Homo sapiens B3KP90 Protein-serine/threonine phosphatase

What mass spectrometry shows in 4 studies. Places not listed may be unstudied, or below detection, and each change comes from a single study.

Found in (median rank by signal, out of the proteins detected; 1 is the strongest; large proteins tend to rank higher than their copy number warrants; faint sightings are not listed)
T24 cells; #2500 of 5700 (1 study)
gingival fibroblasts (Homo sapiens with Human alphaherpesvirus 1); #2800 of 5200 (1 study)
T2 cells; #2700 of 4700 (1 study)

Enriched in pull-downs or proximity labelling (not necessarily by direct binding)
TLR7 probe vs IgG control [streptavidin pull-downs of cell-surface proximity-labelled human MEL562 melanoma cells]: 12× (n=3)